Beta-glucuronosyltransferase GlcAT14A (GLCAT14A) in Arabidopsis thaliana [Q9FLD7]

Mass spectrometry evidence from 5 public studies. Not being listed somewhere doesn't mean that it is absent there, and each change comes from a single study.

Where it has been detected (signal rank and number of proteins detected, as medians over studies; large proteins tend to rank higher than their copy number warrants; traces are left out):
- whole plant	rank 5300 of 10000 (1 study)

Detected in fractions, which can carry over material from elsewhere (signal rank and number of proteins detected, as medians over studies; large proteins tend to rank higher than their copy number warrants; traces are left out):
- root, plasma membrane	rank 1000 of 4800 (1 study)

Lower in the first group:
- imbibed (48 h) vs after-ripened seeds, monosomal fraction, in seeds of Arabidopsis thaliana accession Cvi-0: 4.1x (n=3)
- Cvi-0 vs Col-0, imbibed seeds, polysomal fraction, in seeds of Arabidopsis thaliana accession Cvi-0 vs seeds of Arabidopsis thaliana accession Col-0: 2.9x (n=3)
- nitrogen starvation vs control with nitrogen, in Arabidopsis thaliana Col-0 plants: quantified only in control (n=4)

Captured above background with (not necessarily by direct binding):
- TurboID-ROP6 pull-down vs TurboID-YFP alone, both mock-treated, in streptavidin pull-downs from 7-day-old Arabidopsis thaliana seedlings expressing TurboID-Venus-ROP6 vs streptavidin pull-downs from 7-day-old Arabidopsis thaliana seedlings expressing TurboID-YFP: 3.9x (n=3)